Desmoplakin isoform X1 (dsp.L), Xenopus laevis

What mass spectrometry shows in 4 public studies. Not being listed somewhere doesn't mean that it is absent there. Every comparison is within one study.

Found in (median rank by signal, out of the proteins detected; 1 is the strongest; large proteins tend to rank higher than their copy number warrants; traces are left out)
- oocytes	#1100 of 5100 (1 study)

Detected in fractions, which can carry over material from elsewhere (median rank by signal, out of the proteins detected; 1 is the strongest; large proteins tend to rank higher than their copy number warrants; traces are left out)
- egg extract, chromatin	#80 of 480 (2 studies, 58 to 100)

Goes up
- Xenopus laevis A6-MCI kidney epithelial cells (inducible Multicilin) | dexamethasone (8 h) vs not induced | 1.5x (n=3)